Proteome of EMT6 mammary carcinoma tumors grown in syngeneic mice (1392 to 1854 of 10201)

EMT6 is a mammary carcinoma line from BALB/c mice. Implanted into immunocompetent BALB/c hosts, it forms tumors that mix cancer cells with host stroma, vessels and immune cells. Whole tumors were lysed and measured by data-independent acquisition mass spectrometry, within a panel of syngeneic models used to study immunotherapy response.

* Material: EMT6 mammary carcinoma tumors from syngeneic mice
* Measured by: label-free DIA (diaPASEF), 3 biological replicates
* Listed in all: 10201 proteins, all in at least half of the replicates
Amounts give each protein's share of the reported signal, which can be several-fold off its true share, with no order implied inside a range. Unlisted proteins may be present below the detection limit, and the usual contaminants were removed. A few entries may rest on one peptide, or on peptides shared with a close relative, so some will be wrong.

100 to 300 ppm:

| gene | protein name |
| --- | --- |
| Acaa1a | 3-ketoacyl-CoA thiolase A, peroxisomal |
| Acacb | Acetyl-CoA carboxylase 2 |
| Acbd3 | Golgi resident protein GCP60 |
| Acsl5 | Long-chain-fatty-acid--CoA ligase 5 |
| Acta1 | Actin, alpha skeletal muscle |
| Add1 | Alpha-adducin |
| Aimp2 | Aminoacyl tRNA synthase complex-interacting multifunctional protein 2 |
| Aldh3a1 | Aldehyde dehydrogenase, dimeric NADP-preferring |
| Aoc3 | Amine oxidase [copper-containing] 3 |
| Apoo | MICOS complex subunit Mic26 |
| Atad3a | ATPase family AAA domain-containing protein 3A |
| Bag3 | BAG family molecular chaperone regulator 3 |
| Bag6 | Large proline-rich protein BAG6 |
| Cars1 | Cysteine--tRNA ligase, cytoplasmic |
| Cd47 | Leukocyte surface antigen CD47 |
| Cdc5l | Cell division cycle 5-like protein |
| Clic5 | Chloride intracellular channel protein 5 |
| Col3a1 | Collagen alpha-1(III) chain |
| Crtap | Cartilage-associated protein |
| Ddx1 | ATP-dependent RNA helicase DDX1 |
| Dhrs1 | Dehydrogenase/reductase SDR family member 1 |
| Dnajc10 | DnaJ homolog subfamily C member 10 |
| Dync1li2 | Cytoplasmic dynein 1 light intermediate chain 2 |
| Ecm1 | Extracellular matrix protein 1 |
| Eif3j2 | Eukaryotic translation initiation factor 3 subunit J-B |
| Eif4g2 | Eukaryotic translation initiation factor 4 gamma 2 |
| Emc1 | ER membrane protein complex subunit 1 |
| Fam98b | Protein FAM98B |
| Farsa | Phenylalanine--tRNA ligase alpha subunit |
| Fcer1g | High affinity immunoglobulin epsilon receptor subunit gamma |
| Flii | Protein flightless-1 homolog |
| Fxr2 | RNA-binding protein FXR2 |
| Gde1 | Glycerophosphodiester phosphodiesterase 1 |
| Glb1 | Beta-galactosidase |
| Gng10 | Guanine nucleotide-binding protein G(I)/G(S)/G(O) subunit gamma-10 |
| Gusb | Beta-glucuronidase |
| H6pd | GDH/6PGL endoplasmic bifunctional protein |
| Hbb-b2 | Hemoglobin subunit beta-2 |
| Higd1a | HIG1 domain family member 1A, mitochondrial |
| Hmgb2 | High mobility group protein B2 |
| Hprt1 | Hypoxanthine-guanine phosphoribosyltransferase |
| Hspa14 | Heat shock 70 kDa protein 14 |
| Htra2 | Serine protease HTRA2, mitochondrial |
| Ighg2b | Immunoglobulin heavy constant gamma 2B |
| Ilf3 | Interleukin enhancer-binding factor 3 |
| Ivd | Isovaleryl-CoA dehydrogenase, mitochondrial |
| Kif21a | Kinesin-like protein KIF21A |
| Kpna6 | Importin subunit alpha-7 |
| Krt18 | Keratin, type I cytoskeletal 18 |
| Lima1 | LIM domain and actin-binding protein 1 |
| Lpcat3 | Lysophospholipid acyltransferase 5 |
| Lpp | Lipoma-preferred partner homolog |
| Mat2b | Methionine adenosyltransferase 2 subunit beta |
| Mbnl1 | Muscleblind-like protein 1 |
| Mep1b | Meprin A subunit beta |
| Mpdu1 | Mannose-P-dolichol utilization defect 1 protein |
| Mrto4 | mRNA turnover protein 4 homolog |
| Mta2 | Metastasis-associated protein MTA2 |
| Mtarc2 | Mitochondrial amidoxime reducing component 2 |
| Mvd | Diphosphomevalonate decarboxylase |
| Myo1e | Unconventional myosin-Ie |
| Nceh1 | Neutral cholesterol ester hydrolase 1 |
| Ndufb10 | NADH dehydrogenase [ubiquinone] 1 beta subcomplex subunit 10 |
| Ndufs4 | NADH dehydrogenase [ubiquinone] iron-sulfur protein 4, mitochondrial |
| Nisch | Nischarin |
| Npepps | Puromycin-sensitive aminopeptidase |
| Numa1 | Nuclear mitotic apparatus protein 1 |
| P03987 | Ig gamma-3 chain C region |
| Pccb | Propionyl-CoA carboxylase beta chain, mitochondrial |
| Pdcd5 | Programmed cell death protein 5 |
| Pdk3 | [Pyruvate dehydrogenase (acetyl-transferring)] kinase isozyme 3, mitochondrial |
| Pfkm | ATP-dependent 6-phosphofructokinase, muscle type |
| Phf5a | PHD finger-like domain-containing protein 5A |
| Plaa | Phospholipase A-2-activating protein |
| Plac8 | Placenta-specific gene 8 protein |
| Plpp3 | Phospholipid phosphatase 3 |
| Pmpcb | Mitochondrial-processing peptidase subunit beta |
| Psme3 | Proteasome activator complex subunit 3 |
| Ptbp3 | Polypyrimidine tract-binding protein 3 |
| Ptdss2 | Phosphatidylserine synthase 2 |
| Ptpn6 | Tyrosine-protein phosphatase non-receptor type 6 |
| Rab43 | Ras-related protein Rab-43 |
| Rasa3 | Ras GTPase-activating protein 3 |
| Rasal1 | RasGAP-activating-like protein 1 |
| Rras2 | Ras-related protein R-Ras2 |
| Sarnp | SAP domain-containing ribonucleoprotein |
| Sbds | Ribosome maturation protein SBDS |
| Serpinf1 | Pigment epithelium-derived factor |
| Sf1 | Splicing factor 1 |
| Sf3a1 | Splicing factor 3A subunit 1 |
| Sf3b5 | Splicing factor 3B subunit 5 |
| Sh3gl1 | Endophilin-A2 |
| Snrnp40 | U5 small nuclear ribonucleoprotein 40 kDa protein |
| Snrpf | Small nuclear ribonucleoprotein F |
| Sparc | SPARC |
| Spr | Sepiapterin reductase |
| Sqstm1 | Sequestosome-1 |
| Srpra | Signal recognition particle receptor subunit alpha |
| Ssrp1 | FACT complex subunit SSRP1 |
| Stt3b | Dolichyl-diphosphooligosaccharide--protein glycosyltransferase subunit STT3B |
| Stx12 | Syntaxin-12 |
| Stx7 | Syntaxin-7 |
| Suclg2 | Succinate--CoA ligase [GDP-forming] subunit beta, mitochondrial |
| Sumo2 | Small ubiquitin-related modifier 2 |
| Tbca | Tubulin-specific chaperone A |
| Timm10 | Mitochondrial import inner membrane translocase subunit Tim10 |
| Tomm34 | Mitochondrial import receptor subunit TOM34 |
| Ubr4 | E3 ubiquitin-protein ligase UBR4 |
| Vasp | Vasodilator-stimulated phosphoprotein |
| Vkorc1 | Vitamin K epoxide reductase complex subunit 1 |
| Vti1b | Vesicle transport through interaction with t-SNAREs homolog 1B |
| Xpo1 | Exportin-1 |

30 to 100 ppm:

| gene | protein name |
| --- | --- |
| Abcc1 | Multidrug resistance-associated protein 1 |
| Abracl | Costars family protein ABRACL |
| Acaca | Acetyl-CoA carboxylase 1 |
| Acadsb | Short/branched chain specific acyl-CoA dehydrogenase, mitochondrial |
| Acat2 | Acetyl-CoA acetyltransferase, cytosolic |
| Acin1 | Apoptotic chromatin condensation inducer in the nucleus |
| Acot2 | Acyl-coenzyme A thioesterase 2, mitochondrial |
| Acp2 | Lysosomal acid phosphatase |
| Acsf2 | Medium-chain acyl-CoA ligase ACSF2, mitochondrial |
| Actn2 | Alpha-actinin-2 |
| Actn3 | Alpha-actinin-3 |
| Ada | Adenosine deaminase |
| Adam9 | Disintegrin and metalloproteinase domain-containing protein 9 |
| Adar | Double-stranded RNA-specific adenosine deaminase |
| Adh5 | Alcohol dehydrogenase class-3 |
| Adipoq | Adiponectin |
| Adsl | Adenylosuccinate lyase |
| Ago2 | Protein argonaute-2 |
| Agpat4 | 1-acyl-sn-glycerol-3-phosphate acyltransferase delta |
| Aimp1 | Aminoacyl tRNA synthase complex-interacting multifunctional protein 1 |
| Aip | AH receptor-interacting protein |
| Anp32e | Acidic leucine-rich nuclear phosphoprotein 32 family member E |
| Ap1m1 | AP-1 complex subunit mu-1 |
| Ap3b1 | AP-3 complex subunit beta-1 |
| Ap3d1 | AP-3 complex subunit delta-1 |
| Apobr | Apolipoprotein B receptor |
| Aqp5 | Aquaporin-5 |
| Arfip1 | Arfaptin-1 |
| Arhgef1 | Rho guanine nucleotide exchange factor 1 |
| Aspn | Asporin |
| Atad1 | Outer mitochondrial transmembrane helix translocase |
| Atp2b1 | Plasma membrane calcium-transporting ATPase 1 |
| Atp6v1f | V-type proton ATPase subunit F |
| Atp6v1h | V-type proton ATPase subunit H |
| Atpaf1 | ATP synthase mitochondrial F1 complex assembly factor 1 |
| Bag2 | BAG family molecular chaperone regulator 2 |
| Bcas2 | Pre-mRNA-splicing factor SPF27 |
| Blvra | Biliverdin reductase A |
| C1qb | Complement C1q subcomponent subunit B |
| C5 | Complement C5 |
| Ca3 | Carbonic anhydrase 3 |
| Ca9 | Carbonic anhydrase 9 |
| Casp1 | Caspase-1 |
| Casp8 | Caspase-8 |
| Cbfb | Core-binding factor subunit beta |
| Cbr2 | Carbonyl reductase [NADPH] 2 |
| Ccar1 | Cell division cycle and apoptosis regulator protein 1 |
| Ccdc159 | Coiled-coil domain-containing protein 159 |
| Cd109 | CD109 antigen |
| Cd14 | Monocyte differentiation antigen CD14 |
| Cd163 | Scavenger receptor cysteine-rich type 1 protein M130 |
| Cd36 | Platelet glycoprotein 4 |
| Cdc37 | Hsp90 co-chaperone Cdc37 |
| Cdk6 | Cyclin-dependent kinase 6 |
| Cdkn2c | Cyclin-dependent kinase 4 inhibitor C |
| Cfi | Complement factor I |
| Chmp2a | Charged multivesicular body protein 2a |
| Cisd1 | CDGSH iron-sulfur domain-containing protein 1 |
| Clint1 | Clathrin interactor 1 |
| Clptm1 | Putative lipid scramblase CLPTM1 |
| Col18a1 | Collagen alpha-1(XVIII) chain |
| Col4a1 | Collagen alpha-1(IV) chain |
| Colec12 | Collectin-12 |
| Comt | Catechol O-methyltransferase |
| Cops2 | COP9 signalosome complex subunit 2 |
| Cops3 | COP9 signalosome complex subunit 3 |
| Cops4 | COP9 signalosome complex subunit 4 |
| Cox6a1 | Cytochrome c oxidase subunit 6A1, mitochondrial |
| Cox6c | Cytochrome c oxidase subunit 6C |
| Cstf2 | Cleavage stimulation factor subunit 2 |
| Ctsk | Cathepsin K |
| Cttn | Src substrate cortactin |
| Cul2 | Cullin-2 |
| Cyba | Cytochrome b-245 light chain |
| Cyp20a1 | Cytochrome P450 20A1 |
| Dbi | Acyl-CoA-binding protein |
| Dbnl | Drebrin-like protein |
| Dbt | Lipoamide acyltransferase component of branched-chain alpha-keto acid dehydrogenase complex, mitochondrial |
| Dctn1 | Dynactin subunit 1 |
| Dctn5 | Dynactin subunit 5 |
| Ddah2 | Putative hydrolase DDAH2 |
| Ddx18 | ATP-dependent RNA helicase DDX18 |
| Ddx27 | Probable ATP-dependent RNA helicase DDX27 |
| Ddx46 | Probable ATP-dependent RNA helicase DDX46 |
| Dglucy | D-glutamate cyclase, mitochondrial |
| Dhcr7 | 7-dehydrocholesterol reductase |
| Dhfr | Dihydrofolate reductase |
| Diaph1 | Protein diaphanous homolog 1 |
| Dkc1 | H/ACA ribonucleoprotein complex subunit DKC1 |
| Dnajc8 | DnaJ homolog subfamily C member 8 |
| Dpm1 | Dolichol-phosphate mannosyltransferase subunit 1 |
| Dpp3 | Dipeptidyl peptidase 3 |
| Drg2 | Developmentally-regulated GTP-binding protein 2 |
| Dync1li1 | Cytoplasmic dynein 1 light intermediate chain 1 |
| Dynlrb1 | Dynein light chain roadblock-type 1 |
| Ebp | 3-beta-hydroxysteroid-Delta(8),Delta(7)-isomerase |
| Eef1e1 | Eukaryotic translation elongation factor 1 epsilon-1 |
| Ehd4 | EH domain-containing protein 4 |
| Eif5 | Eukaryotic translation initiation factor 5 |
| Elane | Neutrophil elastase |
| Emc2 | ER membrane protein complex subunit 2 |
| Emc3 | ER membrane protein complex subunit 3 |
| Emc7 | Endoplasmic reticulum membrane protein complex subunit 7 |
| Emilin1 | EMILIN-1 |
| Entpd1 | Ectonucleoside triphosphate diphosphohydrolase 1 |
| Ephx2 | Bifunctional epoxide hydrolase 2 |
| Eppk1 | Epiplakin |
| Erg28 | Ergosterol biosynthetic protein 28 homolog |
| Erlin1 | Erlin-1 |
| Ethe1 | Persulfide dioxygenase ETHE1, mitochondrial |
| Faf1 | FAS-associated factor 1 |
| Fam3c | Protein FAM3C |
| Fam50a | Protein FAM50A |
| Fdxr | NADPH:adrenodoxin oxidoreductase, mitochondrial |
| Fermt2 | Fermitin family homolog 2 |
| Fetub | Fetuin-B |
| Fhl2 | Four and a half LIM domains protein 2 |
| Fhod1 | FH1/FH2 domain-containing protein 1 |
| Fundc2 | FUN14 domain-containing protein 2 |
| Fxr1 | RNA-binding protein FXR1 |
| Galnt2 | Polypeptide N-acetylgalactosaminyltransferase 2 |
| Gart | Trifunctional purine biosynthetic protein adenosine-3 |
| Gclm | Glutamate--cysteine ligase regulatory subunit |
| Glipr2 | Golgi-associated plant pathogenesis-related protein 1 |
| Glod4 | Glyoxalase domain-containing protein 4 |
| Gls | Glutaminase kidney isoform, mitochondrial |
| Glul | Glutamine synthetase |
| Gmds | GDP-mannose 4,6 dehydratase |
| Gmppb | Mannose-1-phosphate guanylyltransferase catalytic subunit beta |
| Gna11 | Guanine nucleotide-binding protein subunit alpha-11 |
| Gna13 | Guanine nucleotide-binding protein subunit alpha-13 |
| Gnb3 | Guanine nucleotide-binding protein G(I)/G(S)/G(T) subunit beta-3 |
| Gps1 | COP9 signalosome complex subunit 1 |
| Gpx8 | Probable glutathione peroxidase 8 |
| Grb2 | Growth factor receptor-bound protein 2 |
| Grin3b | Glutamate receptor ionotropic, NMDA 3B |
| Gys1 | Glycogen [starch] synthase, muscle |
| H1-0 | Histone H1.0 |
| Hcfc1 | Host cell factor 1 |
| Hcls1 | Hematopoietic lineage cell-specific protein |
| Hkdc1 | Hexokinase HKDC1 |
| Hp1bp3 | Heterochromatin protein 1-binding protein 3 |
| Hpcal1 | Hippocalcin-like protein 1 |
| Hs1bp3 | HCLS1-binding protein 3 |
| Htatip2 | Protein HTATIP2 |
| Iars2 | Isoleucine--tRNA ligase, mitochondrial |
| Idi1 | Isopentenyl-diphosphate Delta-isomerase 1 |
| Ifitm2 | Interferon-induced transmembrane protein 2 |
| Ilk | Scaffold protein ILK |
| Itga2b | Integrin alpha-IIb |
| Kctd12 | BTB/POZ domain-containing protein KCTD12 |
| Klc1 | Kinesin light chain 1 |
| Kpna2 | Importin subunit alpha-1 |
| Ktn1 | Kinectin |
| Lamp2 | Lysosome-associated membrane glycoprotein 2 |
| Lamtor3 | Ragulator complex protein LAMTOR3 |
| Lamtor4 | Ragulator complex protein LAMTOR4 |
| Larp7 | La-related protein 7 |
| Ldah | Lipid droplet-associated hydrolase |
| Lims1 | LIM and senescent cell antigen-like-containing domain protein 1 |
| Lpcat1 | Lysophosphatidylcholine acyltransferase 1 |
| Lpcat2 | Lysophosphatidylcholine acyltransferase 2 |
| Lsm12 | Protein LSM12 |
| Lsm8 | U6 snRNA-associated Sm-like protein LSm8 |
| Luc7l3 | Luc7-like protein 3 |
| Ly75 | Lymphocyte antigen 75 |
| Lyar | Cell growth-regulating nucleolar protein |
| Macf1 | Microtubule-actin cross-linking factor 1, isoforms 1/2/3/4 |
| Mad2l1 | Mitotic spindle assembly checkpoint protein MAD2A |
| Magt1 | Dolichyl-diphosphooligosaccharide--protein glycosyltransferase subunit MAGT1 |
| Mat2a | S-adenosylmethionine synthase isoform type-2 |
| Mcam | Cell surface glycoprotein MUC18 |
| Mcu | Calcium uniporter protein, mitochondrial |
| Me1 | NADP-dependent malic enzyme |
| Mesd | LRP chaperone MESD |
| Mfsd10 | Major facilitator superfamily domain-containing protein 10 |
| Mmp3 | Stromelysin-1 |
| Mmp9 | Matrix metalloproteinase-9 |
| Mob4 | MOB-like protein phocein |
| Mpp1 | 55 kDa erythrocyte membrane protein |
| Mpz | Myelin protein P0 |
| Mtco1 | Cytochrome c oxidase subunit 1 |
| Mtnd1 | NADH-ubiquinone oxidoreductase chain 1 |
| Myg1 | MYG1 exonuclease |
| Naa10 | N-alpha-acetyltransferase 10 |
| Naa16 | N-alpha-acetyltransferase 16, NatA auxiliary subunit |
| Naa50 | N-alpha-acetyltransferase 50 |
| Nae1 | NEDD8-activating enzyme E1 regulatory subunit |
| Naga | Alpha-N-acetylgalactosaminidase |
| Ncf2 | Neutrophil cytosol factor 2 |
| Nckap1 | Nck-associated protein 1 |
| Ncln | BOS complex subunit NCLN |
| Ndufa7 | NADH dehydrogenase [ubiquinone] 1 alpha subcomplex subunit 7 |
| Ndufab1 | Acyl carrier protein, mitochondrial |
| Ndufb11 | NADH dehydrogenase [ubiquinone] 1 beta subcomplex subunit 11, mitochondrial |
| Ndufb2 | NADH dehydrogenase [ubiquinone] 1 beta subcomplex subunit 2, mitochondrial |
| Ndufb3 | NADH dehydrogenase [ubiquinone] 1 beta subcomplex subunit 3 |
| Ndufb4 | NADH dehydrogenase [ubiquinone] 1 beta subcomplex subunit 4 |
| Ndufb8 | NADH dehydrogenase [ubiquinone] 1 beta subcomplex subunit 8, mitochondrial |
| Ndufb9 | NADH dehydrogenase [ubiquinone] 1 beta subcomplex subunit 9 |
| Ndufs7 | NADH dehydrogenase [ubiquinone] iron-sulfur protein 7, mitochondrial |
| Nes | Nestin |
| Nfu1 | NFU1 iron-sulfur cluster scaffold homolog, mitochondrial |
| Nid2 | Nidogen-2 |
| Nipsnap2 | Protein NipSnap homolog 2 |
| Nln | Neurolysin, mitochondrial |
| Nmi | N-myc-interactor |
| Noc3l | Nucleolar complex protein 3 homolog |
| Npepl1 | Probable aminopeptidase NPEPL1 |
| Nploc4 | Nuclear protein localization protein 4 homolog |
| Nt5c2 | Cytosolic purine 5'-nucleotidase |
| Nt5e | 5'-nucleotidase |
| Nudt4 | Diphosphoinositol polyphosphate phosphohydrolase 2 |
| Nudt5 | ADP-sugar pyrophosphatase |
| Nup155 | Nuclear pore complex protein Nup155 |
| Ogt | UDP-N-acetylglucosamine--peptide N-acetylglucosaminyltransferase 110 kDa subunit |
| Olfm4 | Olfactomedin-4 |
| Ostf1 | Osteoclast-stimulating factor 1 |
| Pak1 | Serine/threonine-protein kinase PAK 1 |
| Pak2 | Serine/threonine-protein kinase PAK 2 |
| Parp1 | Poly [ADP-ribose] polymerase 1 |
| Parva | Alpha-parvin |
| Pbdc1 | Protein PBDC1 |
| Pcyox1 | Prenylcysteine oxidase 1 |
| Pdcd11 | Protein RRP5 homolog |
| Pde9a | High affinity cGMP-specific 3',5'-cyclic phosphodiesterase 9A |
| Pdk1 | [Pyruvate dehydrogenase (acetyl-transferring)] kinase isozyme 1, mitochondrial |
| Pdlim2 | PDZ and LIM domain protein 2 |
| Pds5a | Sister chromatid cohesion protein PDS5 homolog A |
| Pds5b | Sister chromatid cohesion protein PDS5 homolog B |
| Pef1 | Peflin |
| Pfdn1 | Prefoldin subunit 1 |
| Pfdn5 | Prefoldin subunit 5 |
| Pgm2 | Phosphopentomutase |
| Pgp | Glycerol-3-phosphate phosphatase |
| Pigk | GPI-anchor transamidase |
| Pitpna | Phosphatidylinositol transfer protein alpha isoform |
| Pitpnb | Phosphatidylinositol transfer protein beta isoform |
| Pkn2 | Serine/threonine-protein kinase N2 |
| Pla2r1 | Secretory phospholipase A2 receptor |
| Plcg2 | 1-phosphatidylinositol 4,5-bisphosphate phosphodiesterase gamma-2 |
| Plin2 | Perilipin-2 |
| Pmm2 | Phosphomannomutase 2 |
| Polr2a | DNA-directed RNA polymerase II subunit RPB1 |
| Ppfibp1 | Liprin-beta-1 |
| Ppic | Peptidyl-prolyl cis-trans isomerase C |
| Ppme1 | Protein phosphatase methylesterase 1 |
| Ppp1r7 | Protein phosphatase 1 regulatory subunit 7 |
| Ppp3ca | Protein phosphatase 3 catalytic subunit alpha |
| Prkaa1 | 5'-AMP-activated protein kinase catalytic subunit alpha-1 |
| Prkag1 | 5'-AMP-activated protein kinase subunit gamma-1 |
| Prkcd | Protein kinase C delta type |
| Prpf40a | Pre-mRNA-processing factor 40 homolog A |
| Prpf6 | Pre-mRNA-processing factor 6 |
| Psph | Phosphoserine phosphatase |
| Ptges | Prostaglandin E synthase |
| Ptgfrn | Prostaglandin F2 receptor negative regulator |
| Ptk7 | Inactive tyrosine-protein kinase 7 |
| Pum3 | Pumilio homolog 3 |
| Purb | Transcriptional regulator protein Pur-beta |
| Pycr2 | Pyrroline-5-carboxylate reductase 2 |
| Pygm | Glycogen phosphorylase, muscle form |
| Q3UE31 | Uncharacterized protein KIAA0930 homolog |
| Qki | KH domain-containing RNA-binding protein QKI |
| Qsox1 | Sulfhydryl oxidase 1 |
| Rab31 | Ras-related protein Rab-31 |
| Rab3d | Ras-related protein Rab-3D |
| Rab5a | Ras-related protein Rab-5A |
| Rab5b | Ras-related protein Rab-5B |
| Rad23a | UV excision repair protein RAD23 homolog A |
| Rae1 | mRNA export factor |
| Rala | Ras-related protein Ral-A |
| Ranbp2 | E3 SUMO-protein ligase RanBP2 |
| Rbbp7 | Histone-binding protein RBBP7 |
| Rbfox2 | RNA binding protein fox-1 homolog 2 |
| Rbm14 | RNA-binding protein 14 |
| Rcn3 | Reticulocalbin-3 |
| Rdh11 | Retinol dehydrogenase 11 |
| Rheb | GTP-binding protein Rheb |
| Rpl39 | Large ribosomal subunit protein eL39 |
| Rrm1 | Ribonucleoside-diphosphate reductase large subunit |
| Rrp1 | Ribosomal RNA processing protein 1 homolog A |
| Safb | Scaffold attachment factor B1 |
| Sec23ip | SEC23-interacting protein |
| Selenbp1 | Methanethiol oxidase |
| Selenot | Thioredoxin reductase-like selenoprotein T |
| Sephs1 | Selenide, water dikinase 1 |
| Sepsecs | O-phosphoseryl-tRNA(Sec) selenium transferase |
| Serpina3f | Serine protease inhibitor A3F |
| Serping1 | Plasma protease C1 inhibitor |
| Sgta | Small glutamine-rich tetratricopeptide repeat-containing protein alpha |
| Sh3bp1 | SH3 domain-binding protein 1 |
| Siglec1 | Sialoadhesin |
| Slc12a7 | Solute carrier family 12 member 7 |
| Slc25a17 | Peroxisomal membrane protein PMP34 |
| Slc29a1 | Equilibrative nucleoside transporter 1 |
| Smarca4 | SWI/SNF-related matrix-associated actin-dependent regulator of chromatin subfamily A member 4 |
| Smarcc1 | SWI/SNF complex subunit SMARCC1 |
| Smc1a | Structural maintenance of chromosomes protein 1A |
| Smchd1 | Structural maintenance of chromosomes flexible hinge domain-containing protein 1 |
| Smu1 | WD40 repeat-containing protein SMU1 |
| Snrpb2 | U2 small nuclear ribonucleoprotein B'' |
| Snx1 | Sorting nexin-1 |
| Snx12 | Sorting nexin-12 |
| Spcs1 | Signal peptidase complex subunit 1 |
| Spta1 | Spectrin alpha chain, erythrocytic 1 |
| Sptlc1 | Serine palmitoyltransferase 1 |
| Sptlc2 | Serine palmitoyltransferase 2 |
| Srp54 | Signal recognition particle subunit SRP54 |
| Srp68 | Signal recognition particle subunit SRP68 |
| Srp9 | Signal recognition particle 9 kDa protein |
| Srsf5 | Serine/arginine-rich splicing factor 5 |
| Ssr2 | Translocon-associated protein subunit beta |
| Stat3 | Signal transducer and activator of transcription 3 |
| Stub1 | E3 ubiquitin-protein ligase CHIP |
| Stxbp1 | Syntaxin-binding protein 1 |
| Stxbp2 | Syntaxin-binding protein 2 |
| Stxbp3 | Syntaxin-binding protein 3 |
| Svil | Supervillin |
| Tbcb | Tubulin-folding cofactor B |
| Tcea1 | Transcription elongation factor A protein 1 |
| Tcerg1 | Transcription elongation regulator 1 |
| Tes | Testin |
| Tfrc | Transferrin receptor protein 1 |
| Tigd5 | Tigger transposable element derived 5 |
| Timm44 | Mitochondrial import inner membrane translocase subunit TIM44 |
| Timm50 | Mitochondrial import inner membrane translocase subunit TIM50 |
| Tm4sf1 | Transmembrane 4 L6 family member 1 |
| Tmco1 | Calcium load-activated calcium channel |
| Tmem167a | Protein kish-A |
| Tmem258 | Dolichyl-diphosphooligosaccharide--protein glycosyltransferase subunit TMEM258 |
| Tmtc3 | Protein O-mannosyl-transferase TMTC3 |
| Tomm20 | Mitochondrial import receptor subunit TOM20 homolog |
| Tomm40 | Mitochondrial import receptor subunit TOM40 homolog |
| Tpd52 | Tumor protein D52 |
| Tpd52l2 | Tumor protein D54 |
| Tra2a | Transformer-2 protein homolog alpha |
| Trmt112 | Multifunctional methyltransferase subunit TRM112-like protein |
| Ttc4 | Tetratricopeptide repeat protein 4 |
| Tubb2b | Tubulin beta-2B chain |
| Twf2 | Twinfilin-2 |
| U2surp | U2 snRNP-associated SURP motif-containing protein |
| Ubl4a | Ubiquitin-like protein 4A |
| Umps | Uridine 5'-monophosphate synthase |
| Upp1 | Uridine phosphorylase 1 |
| Usp9x | Ubiquitin carboxyl-terminal hydrolase 9X |
| Wars2 | Tryptophan--tRNA ligase, mitochondrial |
| Wasf2 | Actin-binding protein WASF2 |
| Wdr43 | WD repeat-containing protein 43 |
| Yipf5 | Protein YIPF5 |
| Znf207 | BUB3-interacting and GLEBS motif-containing protein ZNF207 |